**UCH54 (Ubiquitin carboxyl-terminal hydrolase UCH54) in Plasmodium falciparum**

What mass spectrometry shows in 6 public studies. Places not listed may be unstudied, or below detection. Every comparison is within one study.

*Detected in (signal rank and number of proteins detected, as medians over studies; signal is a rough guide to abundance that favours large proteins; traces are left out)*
* ookinetes	no. 310 of 1400 (1 study)
* stage V gametocytes	no. 530 of 2300 (1 study)
* cultured cells	no. 790 of 3800 (2 studies, 540 to 1100)
* asexual blood stage (Plasmodium falciparum with Homo sapiens)	no. 1000 of 5900 (1 study)
* gametocytes	no. 780 of 3300 (2 studies, 440 to 1100)